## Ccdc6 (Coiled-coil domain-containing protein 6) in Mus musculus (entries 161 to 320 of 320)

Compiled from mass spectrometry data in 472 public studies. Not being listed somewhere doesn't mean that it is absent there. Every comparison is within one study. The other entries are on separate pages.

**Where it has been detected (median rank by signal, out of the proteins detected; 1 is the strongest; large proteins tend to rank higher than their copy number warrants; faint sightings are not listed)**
- small intestine	no. 2800 of 6000 (2 studies, 2400 to 3200)
- macrophages	no. 2700 of 5500 (2 studies, 2500 to 2900)
- E0771 cells	no. 2900 of 6000 (1 study)
- kidney	no. 3000 of 6300 (14 studies, middle half 2400 to 3100)
- peritoneal exudate cells	no. 2600 of 4700 (1 study)
- spinal cord neural stem cells	no. 2700 of 5400 (1 study)
- kidney medullary cells	no. 2400 of 4200 (1 study)
- small cell lung cancer cells	no. 2900 of 5700 (1 study)
- MutuDC cells	no. 3100 of 6400 (1 study)
- pluripotent stem cells	no. 3200 of 7000 (1 study)
- colon epithelium (Mus musculus with Citrobacter rodentium)	no. 3000 of 6300 (1 study)
- forebrain excitatory neurons	no. 2600 of 4700 (1 study)
- colon	no. 3000 of 6100 (6 studies, 2100 to 4100)
- Th17 cells	no. 3000 of 6000 (1 study)
- peritoneal mast cells	no. 2700 of 4700 (1 study)
- bone marrow neutrophils	no. 2300 of 3400 (1 study)
- thymus	no. 3400 of 7800 (3 studies, 2400 to 3900)
- cortex	no. 2900 of 5400 (2 studies)
- liver	no. 3000 of 6000 (41 studies, middle half 2400 to 3400)
- mast cells	no. 3200 of 6600 (1 study)
- C2C12 myotubes	no. 2900 of 5400 (2 studies, 1800 to 4000)
- heart left ventricle	no. 2700 of 4700 (2 studies, 2500 to 2900)
- neural retina	no. 3100 of 6200 (2 studies, 3100 to 3200)
- tendon	no. 2400 of 3600 (1 study)
- MH22a cells	no. 3200 of 6300 (1 study)
- immortalized bone marrow-derived macrophages	no. 3000 of 5400 (2 studies, 2900 to 3000)
- CLU177 cells	no. 2600 of 4100 (1 study)
- corpus callosum	no. 2900 of 5100 (2 studies, 2600 to 3300)
- heart	no. 2800 of 4700 (8 studies, middle half 2200 to 3500)
- induced regulatory T cells	no. 2500 of 3800 (1 study)
- brain endothelial cells	no. 3300 of 6400 (2 studies, 3100 to 3500)
- T-cell blasts	no. 2600 of 4100 (1 study)
- distal colon	no. 3200 of 6000 (1 study)
- Hoxb8-derived macrophages	no. 3000 of 5100 (2 studies, 2800 to 3200)
- intestinal organoids	no. 3100 of 5300 (2 studies, 3000 to 3200)
- proximal colon	no. 3300 of 5900 (1 study)
- gonadal white adipocytes	no. 3800 of 7600 (1 study)
- subcutaneous white adipose tissue	no. 3400 of 6100 (3 studies, 2600 to 3700)
- ileum	no. 3400 of 6100 (1 study)
- activated B cells	no. 3800 of 7800 (2 studies, 3400 to 4200)
- cortical astrocytes	no. 3500 of 6500 (1 study)
- naive CD4+ T cells	no. 2900 of 4500 (1 study)
- liver sinusoidal endothelial cells	no. 3600 of 6500 (1 study)
- BV-2 cells	no. 3500 of 6200 (3 studies, 3100 to 3900)
- left atrium	no. 3200 of 5300 (2 studies, 3000 to 3500)
- bone marrow inflammatory monocytes	no. 3700 of 6700 (1 study)
- colon (Mus musculus with Citrobacter rodentium)	no. 3100 of 4700 (1 study)
- right ventricle	no. 3200 of 5100 (1 study)
- right atrium	no. 3300 of 5500 (2 studies, 3000 to 3700)
- left ventricle	no. 3200 of 4900 (1 study)
- peritoneal macrophages	no. 3800 of 6800 (1 study)
- soleus muscle	no. 3200 of 4800 (1 study)
- γδT17 cells	no. 3700 of 6100 (1 study)
- NSC-34 cells	no. 3800 of 6300 (1 study)
- kidney glomerulus	no. 4500 of 8800 (1 study)
- BMA3.1A7 cells	no. 3600 of 5500 (1 study)
- adipose tissue	no. 3900 of 6500 (1 study)
- activated splenocytes	no. 3500 of 5000 (1 study)
- AML cells	no. 3700 of 5600 (1 study)
- intestinal epithelial cells	no. 4200 of 7300 (1 study)
- round spermatids	no. 4300 of 7000 (1 study)
- IMG microglial cells	no. 4600 of 7700 (2 studies, 4400 to 4800)
- J774A.1 cells	no. 4100 of 5900 (1 study)
- ML-1 cells	no. 4600 of 7000 (1 study)

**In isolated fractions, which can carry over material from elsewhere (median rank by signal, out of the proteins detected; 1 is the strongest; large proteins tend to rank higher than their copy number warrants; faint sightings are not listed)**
- liver, extracellular matrix	no. 400 of 2800 (1 study)
- brain and spinal cord, myelin	no. 530 of 4400 (1 study)
- frontal cortex, synaptosomes	no. 730 of 3000 (1 study)
- C2C12 cells, cytoplasm	no. 1200 of 6900 (1 study)
- primary myoblasts, cytoplasm	no. 1000 of 3800 (1 study)
- mesothelial cells, cytosol	no. 1100 of 4200 (1 study)
- bone marrow, cytoplasm	no. 1700 of 8000 (1 study)
- small intestinal epithelial cells, cytosol	no. 1400 of 4900 (1 study)
- pluripotent stem cells, chromatin	no. 1600 of 5600 (1 study)
- hippocampus, cytosol	no. 2300 of 7800 (1 study)
- cerebral cortex, synaptoneurosomes	no. 2500 of 8600 (1 study)

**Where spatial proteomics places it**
- cytosol	E14TG2a cells

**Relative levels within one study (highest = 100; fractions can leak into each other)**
- 2-cell embryo 100, 8-cell embryo 97, 4-cell embryo 93, morula 74, down to metaphase II oocytes 32
- late 2-cell embryo 100, late 1-cell embryo 57, MII oocytes 34
- 4-cell embryo 100, late 2-cell embryo 97, late 1-cell embryo 87, morula 81, down to blastocyst 29
- cultured microglia 100, microglia 94, BV-2 cells 34
- fractions of neural stem cells: cytosol 100, whole 58, nucleus 16
- fractions of 4T1 cells: 2800 g pellet 100, large extracellular vesicles 92, motile vesicles 72, blebbisomes 43, down to small extracellular vesicles 40

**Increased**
- primary B cells from mouse lymph nodes, activated in culture; LPS + IL-4 stimulation vs naive: 2.7-fold (n=3)
- primary B cells from mouse lymph nodes; activated vs naive: 2.2-fold (n=3)
- decellularized extracellular matrix of colon from mice; DSS colitis day 10 vs healthy: 1.9-fold (n=5)
- decellularized extracellular matrix of colon from mice; DSS colitis day 80 vs healthy: 2-fold (n=5)
- mouse embryonic stem cells (E14TG2a) differentiated towards epiblast-like cells; 48 h of epiblast-like cell induction vs untreated: 1.5-fold (n=4)
- epiblast-like cells differentiated for 48 h from mouse J1 embryonic stem cells vs naive mouse J1 embryonic stem cells cultured in 2i/LIF; epiblast-like cells (48 h differentiation) vs naive embryonic stem cells, both wild type: 1.6-fold (n=3)
- mouse embryonic stem cell-derived gastruloids; 48 h vs 0 h: 1.9-fold (n=3)
- inguinal white adipose tissue of adult male C57BL/6J mice; high-fat diet-induced obesity vs chow-fed control: 2.2-fold (n=5)
- cytoplasmic fraction of livers from 3-month-old C57BL/6 mice; hepatocyte-specific Atg7 knockout vs control: 2.9-fold
- cytoplasmic fraction of livers from 3-month-old C57BL/6 mice; hepatocyte Atg7 knockout with p62 S351A vs control: 2.2-fold
- mouse NIH-3T3 fibroblasts; valinomycin with oleic acid vs valinomycin alone: quantified only in Valinomycin + oleic acid (n=3)
- oocytes isolated from mouse ovaries; postnatal day 5 vs day 2: 2.9-fold (n=6)
- sorted male germ cells from mouse testis; round spermatids vs late diplotene spermatocytes: 8.5-fold (n=3)
- testis of six-week-old male C57 mice; NHWD870 (4 mg/kg, 3 weeks) vs untreated: 1.4-fold (n=3)

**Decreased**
- splenic B cells from Cd23-cre mice activated for 24 h on CD40L-expressing feeder cells with IL-4; Eif4a1 knockout vs wild type: 1.7-fold (n=3)
- primary B cells from mouse lymph nodes; MYCi361 vs untreated, both activated: 1.9-fold (n=3)
- blastocysts from C57BL/6J female x PWK/PhJ male mice, cultured in vitro from 8-cell embryos vs full-grown oocytes of C57BL/6J female mice; blastocyst vs full-grown oocyte: 2.5-fold (n=2)
- EpCAM+ colonic epithelial cells sorted from distal colon of C57BL/6 mice; wild-type C. rodentium-attached cells (6 dpi) vs uninfected: 2.2-fold (n=3)
- EpCAM+ colonic epithelial cells sorted from distal colon of C57BL/6 mice; CRM12 C. rodentium-attached cells (6 dpi) vs uninfected: 2.7-fold (n=3)
- EpCAM+ colonic epithelial cells sorted from distal colon of C57BL/6 mice; C. rodentium-attached vs non-attached cells, CRM12 infection at 6 dpi: 1.4-fold (n=3)
- mouse embryonic fibroblasts and early iPSC colonies during reprogramming with Yamanaka factors; CYLD-deficient vs wild-type, day 4 of reprogramming: 1.6-fold (n=3)
- mouse E14Tg2a embryonic stem cells; 2iL to serum/LIF for 7 days vs 2iL: 1.5-fold (n=3)
- neutrophils differentiated from mouse Hoxb8 cells for 4 days vs mouse Hoxb8 cell-derived progenitors, before differentiation; day 4 neutrophils vs day 0 progenitors, control cells: 3-fold (n=3)
- immortalized bone-marrow-derived macrophages from mice; Pam3CSK4 priming then transfected Kdo2-lipid A vs untreated: 1.8-fold (n=3)
- sorted male germ cells from mouse testis; zygotene vs leptotene spermatocytes: 1.9-fold (n=3)
- sorted male germ cells from mouse testis; early pachytene vs zygotene spermatocytes: 1.7-fold (n=3)

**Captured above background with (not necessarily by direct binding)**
- anti-HA pull-downs from mouse B3 pre-B cells; HA-IKZF1 wild-type pull-down vs control cells pull-down: 12-fold (n=3)

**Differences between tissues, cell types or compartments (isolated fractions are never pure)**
- Mus musculus; isolated brain endothelial cells vs full brain tissue: 1.8-fold lower (n=4)
- Mus musculus; cTECs vs mTECs: 1.8-fold higher (n=3)
- Mus musculus nuclear extract; kidney vs liver, ZT4: 1.8-fold higher (n=3)
- Mus musculus nuclear extract; kidney vs liver, ZT7: 1.8-fold higher (n=3)
- Mus musculus; liver vs brain: 1.4-fold lower (n=2)
- mouse neural stem cells; nucleus vs whole cell input: 3.5-fold lower (n=4)
- mouse neural stem cells; nucleus vs cytosol: 6.3-fold lower (n=4)

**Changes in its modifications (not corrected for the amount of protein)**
- S233 phosphorylation (D3YZP9): mouse 3T3-L1 adipocytes differentiated in culture; chronic insulin vs untreated, both insulin-stimulated: 1.7-fold lower (n=4)
- S233 phosphorylation (D3YZP9): mouse Ba/F3 pro-B cells expressing JAK2; JAK2 V617F vs wild-type JAK2, both untreated: 2.3-fold higher (n=4)
- S233 phosphorylation (D3YZP9): mouse Ba/F3 pro-B cells expressing JAK2; EPO vs untreated, wild-type JAK2: 2-fold higher (n=4)
- S233 phosphorylation (D3YZP9): mouse Ba/F3 pro-B cells expressing JAK2; ruxolitinib and EPO vs EPO alone, wild-type JAK2: 2.5-fold lower (n=4)
- S233 phosphorylation (D3YZP9): mouse Ba/F3 pro-B cells expressing JAK2 V617F; MEK inhibitor vs DMSO: 1.7-fold lower (n=4)
- S233 phosphorylation (D3YZP9): mouse embryonic stem cells (E14TG2a) differentiated towards epiblast-like cells; 30 min of epiblast-like cell induction vs untreated: 5.8-fold higher (n=4)
- S233 phosphorylation (D3YZP9): mouse embryonic stem cells (E14TG2a) differentiated towards epiblast-like cells; 1 h of epiblast-like cell induction vs untreated: 7-fold higher (n=4)
- S233 phosphorylation (D3YZP9): mouse embryonic stem cells (E14TG2a) differentiated towards epiblast-like cells; 6 h of epiblast-like cell induction vs untreated: 4.4-fold higher (n=4)
- S233 phosphorylation (D3YZP9): mouse embryonic stem cells (E14TG2a) differentiated towards epiblast-like cells; 24 h of epiblast-like cell induction vs untreated: 4.8-fold higher (n=4)
- S233 phosphorylation (D3YZP9): mouse embryonic stem cells (E14TG2a) differentiated towards epiblast-like cells; 72 h of epiblast-like cell induction vs untreated: 6.8-fold higher (n=4)
- S233 phosphorylation (D3YZP9): quiescent primary lung fibroblasts from mice, grown to confluence in culture; 32 °C vs 37 °C, both in 350 mOsm/l medium: 1.7-fold lower (n=2)
- S233 phosphorylation (D3YZP9): mouse NIH3T3 cell clones stably expressing human Erk1; BVD-523 vs no inhibitor, Erk1 R84S, day 3: 2.1-fold lower (n=3)
- S233 and/or S237 phosphorylation (D3YZP9): liver of adult male fasted mice with inducible hepatocyte-specific Lkb1 deletion or Cre-negative Lkb1 flox littermate controls; hepatocyte Lkb1 knockout vs wild type, fasted: quantified only in WT fasted (n=4)
- S237 phosphorylation (D3YZP9): mouse 3T3-L1 adipocytes differentiated in culture; LY2090314 (100 nM, 20 min) vs DMSO: 2.1-fold lower (n=4)
- S237 phosphorylation (D3YZP9): mouse 3T3-L1 adipocytes differentiated in culture; insulin (100 nM, 10 min) vs no insulin, in control cells: 1.7-fold higher (n=6)
- S237 phosphorylation (D3YZP9): mouse 3T3-L1 adipocytes differentiated in culture; insulin (100 nM, 10 min) vs no insulin, in dexamethasone-treated cells: 1.6-fold higher (n=4)
- S237 phosphorylation (D3YZP9): mouse 3T3-L1 adipocytes differentiated in culture; insulin (100 nM, 10 min) vs no insulin, in MPQ-treated cells: 1.8-fold higher (n=4)
- S237 phosphorylation (D3YZP9): mouse Ba/F3 pro-B cells expressing JAK2; JAK2 V617F vs wild-type JAK2, both untreated: 2.3-fold higher (n=4)
- S237 phosphorylation (D3YZP9): mouse Ba/F3 pro-B cells expressing JAK2; EPO vs untreated, wild-type JAK2: 2.1-fold higher (n=4)
- S237 phosphorylation (D3YZP9): mouse Ba/F3 pro-B cells expressing JAK2; ruxolitinib and EPO vs EPO alone, wild-type JAK2: 2.6-fold lower (n=4)
- S237 phosphorylation (D3YZP9): mouse Ba/F3 pro-B cells expressing JAK2 V617F; MEK inhibitor vs DMSO: 1.7-fold lower (n=4)
- S237 phosphorylation (D3YZP9): mouse Ba/F3 cells expressing FLT3-ITD with the insertion in the juxtamembrane domain; quizartinib (24 h) vs untreated: 2-fold lower (n=4)
- S237 phosphorylation (D3YZP9): mouse embryonic stem cells (E14TG2a) differentiated towards epiblast-like cells; 5 min of epiblast-like cell induction vs untreated: 4.1-fold higher (n=4)
- S237 phosphorylation (D3YZP9): mouse embryonic stem cells (E14TG2a) differentiated towards epiblast-like cells; 30 min of epiblast-like cell induction vs untreated: 6.1-fold higher (n=4)
- S237 phosphorylation (D3YZP9): mouse embryonic stem cells (E14TG2a) differentiated towards epiblast-like cells; 1 h of epiblast-like cell induction vs untreated: 7.2-fold higher (n=4)
- S237 phosphorylation (D3YZP9): mouse embryonic stem cells (E14TG2a) differentiated towards epiblast-like cells; 6 h of epiblast-like cell induction vs untreated: 4.3-fold higher (n=4); this study has 2 more such comparisons
- S247 phosphorylation (D3YZP9): mouse embryonic stem cells grown in SILAC medium; etoposide (0.5 µM, 4 h) vs untreated: 2-fold lower (n=2)
- S316 phosphorylation (D3YZP9): liver of mice; long-acting glucagon analogue vs vehicle, chow diet: 2.2-fold lower (n=4)
- S316 phosphorylation (D3YZP9): liver of mice; long-acting glucagon analogue vs vehicle, wild type on high-fat diet: 3.5-fold lower (n=4)
- S318 phosphorylation (D3YZP9): mouse 3T3-L1 adipocytes differentiated in culture; insulin (100 nM, 10 min) vs no insulin, in dexamethasone-treated cells: quantified only in dex insulin (n=4)
- S318 phosphorylation (D3YZP9): quiescent primary lung fibroblasts from mice, grown to confluence in culture; 450 mOsm/l medium vs 350 mOsm/l control, both at 37 °C: 1.5-fold lower (n=2)
- S318 phosphorylation (D3YZP9): quiescent primary lung fibroblasts from mice, grown to confluence in culture; 32 °C vs 37 °C, both in 350 mOsm/l medium: 1.6-fold lower (n=2)
- S344 phosphorylation (D3YZP9): mouse embryonic stem cells (E14TG2a) differentiated towards epiblast-like cells; 72 h of epiblast-like cell induction vs untreated: 4.6-fold lower (n=4)
- S345 phosphorylation (D3YZP9): quiescent primary lung fibroblasts from mice, grown to confluence in culture; 32 °C vs 37 °C, both in 350 mOsm/l medium: 1.4-fold higher (n=2)
- S412 phosphorylation (D3YZP9): quiescent primary lung fibroblasts from mice, grown to confluence in culture; 32 °C vs 37 °C, both in 350 mOsm/l medium: 1.5-fold lower (n=2)
- S45 phosphorylation (D3YZP9): ULK1/ULK2 double knockout mouse embryonic fibroblasts; human ULK1 re-expression vs vector control, both starved in HBSS: 1.6-fold lower (n=5)
- T342 phosphorylation (D3YZP9): mouse 3T3-L1 adipocytes differentiated in culture; chronic insulin vs untreated, both insulin-stimulated: 2.4-fold higher (n=4)
- T373 phosphorylation (D3YZP9): 3T3-L1 adipocytes differentiated in culture from fibroblasts; insulin stimulation vs no insulin, both untreated: quantified only in control insulin (n=4)
- T373 phosphorylation (D3YZP9): mouse 3T3-L1 adipocytes differentiated in culture; insulin (100 nM, 10 min) vs no insulin, in control cells: 4.4-fold higher (n=6)
- T373 phosphorylation (D3YZP9): mouse 3T3-L1 adipocytes differentiated in culture; insulin (100 nM, 10 min) vs no insulin, in dexamethasone-treated cells: 3.9-fold higher (n=4)
- T373 phosphorylation (D3YZP9): mouse 3T3-L1 adipocytes differentiated in culture; insulin (100 nM, 10 min) vs no insulin, in MPQ-treated cells: 6.1-fold higher (n=4)
- T373 phosphorylation (D3YZP9): mouse 3T3-L1 adipocytes differentiated in culture; insulin (100 nM, 10 min) vs no insulin, in antimycin A-treated cells: 7.4-fold higher (n=4)
- Y365 phosphorylation (D3YZP9): mouse 3T3-L1 adipocytes differentiated in culture; insulin (100 nM, 10 min) vs no insulin, in control cells: 2.8-fold higher (n=6)
- Y365 phosphorylation (D3YZP9): mouse 3T3-L1 adipocytes differentiated in culture; insulin (100 nM, 10 min) vs no insulin, in antimycin A-treated cells: 13-fold higher (n=4)